Title: Csnk1e non-specific serine/threonine protein kinase, Rattus norvegicus

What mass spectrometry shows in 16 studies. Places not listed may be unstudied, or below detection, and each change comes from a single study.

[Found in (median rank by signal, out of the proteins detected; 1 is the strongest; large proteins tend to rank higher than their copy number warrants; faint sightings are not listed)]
  cortical neurons; no. 1400 of 3300 (2 studies, 1300 to 1600)
  spinal cord; no. 2200 of 7100 (1 study)
  cerebellum molecular layer; no. 1900 of 5100 (1 study)
  brain; no. 2300 of 5700 (2 studies, 1600 to 3100)
  INS-1 cells; no. 2300 of 5000 (1 study)
  medial prefrontal cortex; no. 2300 of 4500 (1 study)
  neurointermediate lobe of pituitary; no. 2900 of 7000 (1 study)
  hippocampus; no. 3400 of 8000 (3 studies, 800 to 3500)
  cerebellar white matter; no. 2800 of 4900 (1 study)
  R28 cells; no. 2800 of 4200 (1 study)
  frontal cortex; no. 3600 of 6700 (1 study)
  primitive heart tube; no. 3700 of 7100 (1 study)
  heart primordium; no. 4000 of 7200 (1 study)

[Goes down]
  thapsigargin 200 nM (16 h) vs untreated [rat INS-1E insulinoma cells]: 1.6-fold (n=2)
  thapsigargin 200 nM (24 h) vs untreated [rat INS-1E insulinoma cells]: 1.7-fold (n=2)

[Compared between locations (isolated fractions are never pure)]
  synaptic vesicle fraction vs synaptosome fraction [Rattus norvegicus brain]: 1.6-fold higher (n=3)